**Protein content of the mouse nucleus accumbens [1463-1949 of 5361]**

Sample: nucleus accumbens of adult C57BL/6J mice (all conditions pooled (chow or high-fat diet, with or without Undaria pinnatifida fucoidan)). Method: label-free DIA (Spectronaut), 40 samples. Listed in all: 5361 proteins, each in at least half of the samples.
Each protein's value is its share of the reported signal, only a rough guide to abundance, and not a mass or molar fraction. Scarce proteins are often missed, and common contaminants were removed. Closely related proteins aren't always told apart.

rank,gene,protein_id,abundance (ppm)
1463,Nono,Q99K48,77
1464,Mmut,P16332,77
1465,Ubqln1,Q8R317,76
1466,Rab22a,P35285,76
1467,Rpl24,Q8BP67,76
1468,Exoc8,Q6PGF7,76
1469,Tmem65,Q4VAE3,76
1470,Ehd1,Q9WVK4,76
1471,Nudc,O35685,76
1472,Dlg3,P70175,76
1473,Mblac2,Q8BL86,76
1474,Arl1,P61211,76
1475,Lsm3,P62311,76
1476,Cttnbp2,B9EJA2,76
1477,Syncrip,G3UZI2,75
1478,Csnk2b,P67871,75
1479,Impdh2,P24547,75
1480,Iah1,Q9DB29,75
1481,Gabarapl2,P60521,75
1482,Txnrd2,Q9JLT4,75
1483,Rab8b,P61028,75
1484,Cplx2,P84086,75
1485,Appl1,Q8K3H0,75
1486,Atg4b,Q8BGE6,74
1487,Rnmt,Q9D0L8,74
1488,Synrg,Q5SV85,74
1489,Gapvd1,Q6PAR5,74
1490,Pdk2,Q9JK42,74
1491,Pnp,P23492,74
1492,Nudt2,P56380,74
1493,Mdp1,Q9D967,74
1494,Impact,O55091,74
1495,Syne1,Q6ZWR6,74
1496,Opa3,Q505D7,74
1497,Dmac2l,Q9CRA7,74
1498,Sik3,Q6P4S6,74
1499,Copa,Q8CIE6,74
1500,Maoa,Q64133,74
1501,Eif4b,Q8BGD9,74
1502,Vac14,Q80WQ2,74
1503,Gpr158,Q8C419,73
1504,Shisa4,Q8CA71,73
1505,Eif4g2,Q62448,73
1506,Gap43,P06837,73
1507,Chordc1,Q9D1P4,73
1508,Cox5a,P12787,73
1509,Tnpo2,Q99LG2,73
1510,Coro2b,Q8BH44,73
1511,Sf3b3,Q921M3,73
1512,Mcts1,Q9DB27,73
1513,Osbp,Q3B7Z2,73
1514,Ptprn2,P80560,72
1515,Ehd2,Q8BH64,72
1516,Atg7,Q9D906,72
1517,Vipas39,Q8BGQ1,72
1518,Khsrp,Q3U0V1,72
1519,Gprin1,Q3UNH4,72
1520,Tmx4,Q8C0L0,72
1521,Sgta,Q8BJU0,72
1522,Kpna3,O35344,72
1523,Ctnnb1,Q02248,72
1524,Ndufb4,Q9CQC7,72
1525,Pgm3,Q9CYR6,72
1526,Tusc2,Q9WVF8,72
1527,Ado,Q6PDY2,72
1528,Camk1d,Q8BW96,72
1529,Gspt1,Q8R050,72
1530,Ppp2r5b,Q6PD28,72
1531,Acaca,Q5SWU9,72
1532,Rpl26,P61255,71
1533,Ccar2,Q8VDP4,71
1534,Nrxn3,Q6P9K9,71
1535,Xpo4,Q9ESJ0,71
1536,Rbbp7,Q60973,71
1537,Matr3,Q8K310,71
1538,Gdpd5,Q640M6,71
1539,Cars1,Q9ER72,71
1540,Hmgcs1,Q8JZK9,71
1541,Plpp3,Q99JY8,71
1542,Crip2,Q9DCT8,71
1543,Nherf1,P70441,71
1544,Ruvbl1,P60122,71
1545,Csde1,Q91W50,71
1546,Thnsl1,Q8BH55,70
1547,Dctn3,Q9Z0Y1,70
1548,Cnbp,P53996,70
1549,Ech1,O35459,70
1550,App,P12023,70
1551,Fam177a1,Q8BR63,70
1552,Tars3,Q8BLY2,70
1553,Lamtor1,Q9CQ22,70
1554,Alg2,Q9DBE8,70
1555,Snx6,Q6P8X1,70
1556,Stk25,Q9Z2W1,70
1557,Trip12,G5E870,69
1558,Bsg,P18572,69
1559,Rps25,P62852,69
1560,Lgals1,P16045,69
1561,Cbr4,Q91VT4,69
1562,Tmx3,Q8BXZ1,69
1563,Hcfc1,Q61191,69
1564,Gnai3,Q9DC51,69
1565,Agfg1,Q8K2K6,69
1566,Brsk2,G3UWV4,69
1567,Sae1,Q9R1T2,69
1568,Pick1,Q62083,69
1569,Dbt,P53395,69
1570,Acy1,Q99JW2,69
1571,Sub1,P11031,69
1572,Gfap,P03995,69
1573,Slc39a10,Q6P5F6,69
1574,Nmt2,O70311,69
1575,Smpd3,Q9JJY3,69
1576,Aspa,Q8R3P0,69
1577,Trappc5,Q9CQA1,69
1578,Acsl3,Q9CZW4,69
1579,Puf60,Q3UEB3,69
1580,Tceal3,Q8R0A5,69
1581,Uap1l1,Q3TW96,69
1582,Myg1,Q9JK81,69
1583,Eif3g,Q9Z1D1,69
1584,Etf1,Q8BWY3,68
1585,Gbe1,Q9D6Y9,68
1586,Prrt2,E9PUL5,68
1587,Bpgm,P15327,68
1588,Prorsd1,Q9D820,68
1589,Pa2g4,P50580,68
1590,Ppt1,O88531,68
1591,Eif4e,P63073,68
1592,Rpl18,P35980,68
1593,Pcyox1l,Q8C7K6,68
1594,Yes1,Q04736,68
1595,Usp7,E9PXY8,67
1596,Klc2,D3YXZ3,67
1597,Epn2,J3QNT7,67
1598,Hnrnpul2,Q00PI9,67
1599,Fus,P56959,67
1600,Pbdc1,Q9D0B6,67
1601,Etfdh,Q921G7,67
1602,Padi2,Q08642,67
1603,Stxbp5,Q8K400,67
1604,Rnf14,Q9JI90,67
1605,Ipo4,Q8VI75,67
1606,Stk39,Q9Z1W9,67
1607,Tbcb,Q9D1E6,67
1608,Astn1,Q61137,67
1609,Prpf8,Q99PV0,67
1610,Thumpd1,Q99J36,66
1611,Vgf,Q0VGU4,66
1612,Isca1,Q9D924,66
1613,Gfm1,Q8K0D5,66
1614,Txn2,P97493,66
1615,Scai,Q8C8N2,66
1616,Calu,O35887,66
1617,Tpbg,Q9Z0L0,66
1618,Hnrnpdl,Q9Z130,66
1619,Qars1,Q8BML9,66
1620,Dnaja2,Q9QYJ0,66
1621,Sarnp,Q9D1J3,66
1622,Rplp0,P14869,66
1623,Pcyt2,Q922E4,66
1624,Hycc2,Q8C729,66
1625,Pts,Q9R1Z7,66
1626,Dhx15,O35286,65
1627,Sfpq,Q8VIJ6,65
1628,Pclo,Q9QYX7,65
1629,Anks1b,Q8BIZ1,65
1630,Rpl11,Q9CXW4,65
1631,Srsf1,Q6PDM2,65
1632,Dnajb4,Q9D832,65
1633,Rps5,P97461,65
1634,Rcn2,Q8BP92,65
1635,Cyp46a1,Q9WVK8,65
1636,Ctsl,P06797,65
1637,Trap1,Q9CQN1,65
1638,Csnk2a2,O54833,65
1639,L2hgdh,Q91YP0,65
1640,Plxnb1,Q8CJH3,65
1641,Kifbp,Q6ZPU9,65
1642,Ly6h,Q9WUC3,64
1643,Strn4,P58404,64
1644,Ppm1h,Q3UYC0,64
1645,Ufc1,Q9CR09,64
1646,Gclm,O09172,64
1647,Anp32b,Q9EST5,64
1648,Vcpip1,Q8CDG3,64
1649,Nf1,Q04690,64
1650,Dguok,Q9QX60,64
1651,Plcg1,Q62077,64
1652,Hdgf,P51859,64
1653,Urod,P70697,64
1654,Acbd6,Q9D061,64
1655,Exoc7,O35250,64
1656,Stk32c,Q8QZV4,64
1657,Selenof,Q9ERR7,64
1658,Glrx,Q9QUH0,63
1659,Vdac2,Q60930,63
1660,Apmap,Q9D7N9,63
1661,Slc2a1,P17809,63
1662,Smyd5,Q3TYX3,63
1663,Ptpn9,O35239,63
1664,Clic1,Q9Z1Q5,63
1665,Mon2,Q80TL7,63
1666,Eif5b,Q05D44,63
1667,Ndufs7,Q9DC70,63
1668,Slc24a4,Q8CGQ8,63
1669,Snd1,Q78PY7,63
1670,Nucb2,P81117,63
1671,Llgl1,Q80Y17,63
1672,Ptpn23,Q6PB44,63
1673,Atp6ap1,Q9R1Q9,63
1674,Ankmy2,Q3TPE9,63
1675,Chl1,P70232,62
1676,Robo1,O89026,62
1677,Hdac6,Q9Z2V5,62
1678,Fermt2,Q8CIB5,62
1679,Cygb,Q9CX80,62
1680,Ube3a,O08759,62
1681,Gas7,B1ATI9,62
1682,Tsg101,Q61187,62
1683,Hsbp1,Q9CQZ1,62
1684,Myo5a,D3YZ62,62
1685,Wdr48,Q8BH57,62
1686,Gria2,P23819,62
1687,Pabpc4,A3KFU5,62
1688,Acot11,Q8VHQ9,62
1689,Pon2,Q62086,61
1690,Sgsm1,B2RQR5,61
1691,Shc3,Q61120,61
1692,Ube4a,G3X9Y5,61
1693,Abhd14b,Q8VCR7,61
1694,Gmpr2,Q99L27,61
1695,Tbcel,Q8C5W3,61
1696,Nck1,Q99M51,61
1697,Agk,Q9ESW4,61
1698,Tsnax,Q9QZE7,61
1699,Tiam2,Q6ZPF3,61
1700,Chn1,Q91V57,61
1701,Tecpr1,Q80VP0,61
1702,Tial1,P70318,61
1703,Akt3,Q9WUA6,61
1704,Srgap2,Q91Z67,61
1705,Ccdc22,Q9JIG7,60
1706,Itsn1,E9Q0N0,60
1707,Galk1,Q9R0N0,60
1708,Rab4a,P56371,60
1709,Hp1bp3,Q3TEA8,60
1710,Strap,Q9Z1Z2,60
1711,Ecpas,Q6PDI5,60
1712,Vps4b,P46467,60
1713,Rnf7,Q9WTZ1,60
1714,Nudcd3,Q8R1N4,60
1715,Chp1,P61022,60
1716,Marcks,P26645,59
1717,Capns1,O88456,59
1718,Sec23b,Q9D662,59
1719,Chmp7,Q8R1T1,59
1720,Usp19,Q3UJD6,59
1721,Aldh3a2,P47740,59
1722,Grm3,Q9QYS2,59
1723,Txndc12,Q9CQU0,59
1724,Ppp6c,Q9CQR6,59
1725,Hsdl2,Q2TPA8,59
1726,Cyld,Q80TQ2,59
1727,Ca1,P13634,59
1728,Srsf7,Q8BL97,59
1729,Cyb5r1,Q9DB73,59
1730,Hebp1,Q9R257,58
1731,Arhgef2,Q60875,58
1732,Mtx3,D3YTP3,58
1733,Acp6,Q8BP40,58
1734,Bag5,Q8CI32,58
1735,Eif3e,P60229,58
1736,Nedd4,P46935,58
1737,Cdv3,Q4VAA2,58
1738,Shmt2,Q9CZN7,58
1739,Rpl7a,P12970,58
1740,Pdcd10,Q8VE70,58
1741,Dnajc7,Q9QYI3,58
1742,Ehd4,Q9EQP2,58
1743,Sdr39u1,Q5M8N4,58
1744,Rbbp4,Q60972,57
1745,Rimoc1,Q8BR90,57
1746,Api5,O35841,57
1747,Rin1,Q921Q7,57
1748,Exoc2,Q9D4H1,57
1749,Rpl27,P61358,57
1750,Osbpl8,B9EJ86,57
1751,Tppp3,Q9CRB6,57
1752,Nploc4,P60670,57
1753,Ipo9,Q91YE6,57
1754,Rpl3,P27659,57
1755,Eif4g3,Z4YKC4,57
1756,Mtor,Q9JLN9,57
1757,Nadk2,Q8C5H8,57
1758,Selenbp1,P17563,57
1759,Ago2,Q8CJG0,57
1760,Nos1,Q9Z0J4,57
1761,Cep170,Q6A065,57
1762,Acads,Q07417,57
1763,Eci2,Q9WUR2,57
1764,Acss2,Q9QXG4,57
1765,Rpl15,Q9CZM2,57
1766,Rab9b,Q8BHH2,57
1767,Tmem263,Q9DAM7,57
1768,Vps50,Q8CI71,57
1769,U2af2,P26369,57
1770,Gorasp2,Q99JX3,57
1771,Cdc42bpb,Q7TT50,57
1772,Isoc1,Q91V64,56
1773,Man2c1,Q91W89,56
1774,Hdhd3,Q9CYW4,56
1775,Ube2q2,Q8K2Z8,56
1776,Itm2b,O89051,56
1777,Galc,P54818,56
1778,Trim3,Q9R1R2,56
1779,Dhrs4,Q99LB2,56
1780,Pitpnc1,Q8K4R4,56
1781,Dhodh,O35435,56
1782,Fahd1,Q8R0F8,56
1783,Slc6a11,P31650,56
1784,Psmb7,P70195,56
1785,Nsdhl,Q9R1J0,56
1786,Gyg1,Q9R062,56
1787,Chga,P26339,56
1788,Adcy9,P51830,56
1789,Tcf25,Q8R3L2,55
1790,Eftud2,O08810,55
1791,Ap3m1,Q9JKC8,55
1792,Fbxo22,Q78JE5,55
1793,Rgs8,Q8BXT1,55
1794,Pkp4,Q68FH0,55
1795,Nucb1,Q02819,55
1796,Dclk2,Q6PGN3,55
1797,Efr3b,Q6ZQ18,55
1798,Gria1,P23818,55
1799,Strip2,Q8C9H6,55
1800,Mras,O08989,55
1801,Akr1e2,Q9DCT1,55
1802,Entpd2,O55026,55
1803,Ptpre,P49446,55
1804,Ddi2,A2ADY9,55
1805,Tcea1,P10711,55
1806,Exoc4,O35382,55
1807,Rabif,Q91X96,55
1808,Cul1,Q9WTX6,55
1809,U2af1,Q9D883,55
1810,Ahsg,P29699,55
1811,Usp4,P35123,55
1812,Vps53,Q8CCB4,55
1813,Hectd1,F8WIE5,55
1814,Q91V76,Q91V76,55
1815,Gucy1a2,F8VQK3,55
1816,Nfs1,Q9Z1J3,55
1817,Ctnnd2,E9QKH8,54
1818,Rab8a,P55258,54
1819,Lars1,Q8BMJ2,54
1820,Snx30,Q8CE50,54
1821,Mtmr7,Q9Z2C9,54
1822,Pde6d,O55057,54
1823,Dync1i2,A2BFF9,54
1824,Ap3s1,Q9DCR2,54
1825,Nol3,Q9D1X0,54
1826,Rps3a,P97351,54
1827,Nudt21,Q9CQF3,54
1828,Fhl1,P97447,54
1829,Vps28,Q9D1C8,54
1830,Rptor,Q8K4Q0,54
1831,Lnpk,Q7TQ95,54
1832,Aimp2,Q8R010,54
1833,Lamtor3,O88653,54
1834,Sema4a,Q62178,54
1835,Sparcl1,P70663,54
1836,Khdrbs1,Q60749,54
1837,Dcaf7,P61963,54
1838,Birc6,O88738,54
1839,Spag9,Q58A65,54
1840,Vcam1,P29533,53
1841,Hnmt,Q91VF2,53
1842,Hint3,Q9CPS6,53
1843,Vta1,Q9CR26,53
1844,Ube2d1,P61080,53
1845,Ces1c,P23953,53
1846,Bsn,O88737,53
1847,Purg,Q8R4E6,53
1848,Reep2,Q8VCD6,53
1849,Rmdn1,Q9DCV4,53
1850,Slc24a2,Q8BUN9,53
1851,Cask,O70589,53
1852,Shroom2,A2ALU4,53
1853,Strn3,Q9ERG2,53
1854,Gde1,Q9JL56,53
1855,Commd2,Q8BXC6,53
1856,Tiprl,Q8BH58,53
1857,Btbd17,Q9DB72,53
1858,Exoc5,Q3TPX4,53
1859,Sfxn5,Q925N0,53
1860,Prune1,Q8BIW1,53
1861,Uqcrfs1,Q9CR68,53
1862,Armc1,Q9D7A8,53
1863,Setd3,Q91WC0,53
1864,Stim1,P70302,53
1865,Tcp11l1,Q8BTG3,53
1866,Atl2,Q6PA06,52
1867,C9orf72,Q6DFW0,52
1868,Pycr3,Q9DCC4,52
1869,Kcnj6,Q0VB45,52
1870,Surf4,Q64310,52
1871,Taco1,Q8K0Z7,52
1872,G3bp2,P97379,52
1873,Arfip1,G5E8V9,52
1874,Trio,Q0KL02,52
1875,Rras,P10833,52
1876,Nova2,A0A1W2P872,52
1877,Lpcat4,Q6NVG1,52
1878,Kit,P05532,52
1879,Apbb1,Q9QXJ1,52
1880,Dhdh,Q9DBB8,52
1881,Gpc1,Q9QZF2,52
1882,Elfn1,Q8C8T7,52
1883,Plch2,F7C3A0,52
1884,Mtmr1,Q9Z2C4,52
1885,Trmt112,Q9DCG9,52
1886,Gldc,Q91W43,52
1887,Macf1,B1ARU4,52
1888,Oscp1,Q8BHW2,52
1889,Itgav,P43406,51
1890,Rpl38,Q9JJI8,51
1891,Ocrl,Q6NVF0,51
1892,Eml2,Q7TNG5,51
1893,Plcl1,Q3USB7,51
1894,Mmab,Q9D273,51
1895,Wnk2,E0CYT1,51
1896,Usp15,Q8R5H1,51
1897,Fkbp8,O35465,51
1898,Eloc,P83940,51
1899,Cmbl,Q8R1G2,51
1900,Ube2z,Q3UE37,51
1901,Ankfy1,Q810B6,51
1902,Rhog,P84096,51
1903,Phactr1,Q2M3X8,51
1904,Rps11,P62281,51
1905,Pnpo,Q91XF0,51
1906,Gng12,Q9DAS9,51
1907,Plaa,P27612,51
1908,Uba6,Q8C7R4,51
1909,Acsf3,Q3URE1,51
1910,Pam,P97467,51
1911,Clstn1,Q9EPL2,51
1912,Wfs1,P56695,51
1913,Acadsb,Q9DBL1,51
1914,Cacna2d2,Q6PHS9,51
1915,Stk24,Q99KH8,50
1916,Mob4,Q6PEB6,50
1917,Exog,Q8C163,50
1918,Dnal1,Q05A62,50
1919,Clpb,Q60649,50
1920,Rgs7bp,Q8BQP9,50
1921,Arhgef9,Q3UTH8,50
1922,Slc17a6,Q8BLE7,50
1923,Pnpt1,Q8K1R3,50
1924,Necab1,Q8BG18,50
1925,Crocc,Q8CJ40,50
1926,Plec,Q9QXS1,50
1927,Abhd11,Q8K4F5,50
1928,Eri3,Q8C460,50
1929,Pik3r4,Q8VD65,50
1930,Ankrd63,A2ARS0,50
1931,Ptk2,P34152,50
1932,Dtna,Q9D2N4,50
1933,Dnaja1,P63037,50
1934,Trappc8,E9PWG2,50
1935,Cope,O89079,50
1936,Faf1,P54731,50
1937,Dhrs1,Q99L04,50
1938,Adam23,Q9R1V7,50
1939,Htt,P42859,50
1940,Cpne4,Q8BLR2,50
1941,Syngap1,F6SEU4,50
1942,Ahnak,E9Q616,49
1943,Csk,P41241,49
1944,Camkk2,Q8C078,49
1945,Prune2,Q52KR3,49
1946,Ppp2r5a,Q6PD03,49
1947,Bcas3,Q8CCN5,49
1948,Cul4a,Q3TCH7,49
1949,Sec13,Q9D1M0,49